Title: Combover, isoform A (cmb), Drosophila melanogaster [Q9VU76]

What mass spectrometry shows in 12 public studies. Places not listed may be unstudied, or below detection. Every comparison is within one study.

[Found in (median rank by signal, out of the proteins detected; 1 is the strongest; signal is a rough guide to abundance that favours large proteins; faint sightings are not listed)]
- testis [rank 260 of 5700 (1 study)]
- flight muscle [rank 950 of 2200 (1 study)]
- prepupa [rank 2400 of 6900 (1 study)]
- head [rank 2200 of 5800 (2 studies, 1600 to 2700)]
- larva [rank 2200 of 5100 (2 studies, 2100 to 2300)]
- S2R+ cells [rank 2700 of 4200 (1 study)]

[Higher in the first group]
- P. entomophila infection (16 h) vs uninfected — dissected guts of adult female Drosophila melanogaster — 2× (n=5)
- salm knockdown vs wild type — indirect flight muscles of adult Drosophila melanogaster — 7.3× (n=2)

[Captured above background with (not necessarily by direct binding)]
- anti-BRP immunoprecipitation vs IgG control — immunoprecipitates from synaptosome preparations of adult Drosophila melanogaster heads — 6.6× (n=4)
- TurboID-Cmb vs control lacking Cmb — streptavidin pull-downs of the detergent-insoluble fraction from Drosophila S2 cells — quantified only in TurboID-Cmb (n=3)
- MIM-Emerald pull-down vs yw control pull-down — anti-GFP pull-downs from salivary glands of third instar Drosophila melanogaster larvae — 4.8× (n=4)
- Cmb:GFP with GFP nanobody-TurboID vs flies without Cmb:GFP — streptavidin pull-downs from testes lysates of Drosophila expressing GFP nanobody-TurboID — 500× (n=3)

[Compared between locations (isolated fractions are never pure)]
- jump muscle vs flight muscle — Drosophila melanogaster — 1.8× higher (n=2)